Title: PE O-16:2_22:6

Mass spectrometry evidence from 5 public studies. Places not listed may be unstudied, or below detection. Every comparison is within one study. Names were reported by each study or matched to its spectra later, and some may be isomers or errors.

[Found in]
• skeletal muscle (Danio rerio): 1 study
• brown adipose tissue (Mus musculus): 1 study
• skeletal muscle (Mus musculus): 1 study
• retina (Mus musculus): 1 study
• liver (Mus musculus): 1 study
• optic chiasm (Xenopus laevis): 1 study
• optic tectum (Xenopus laevis): 1 study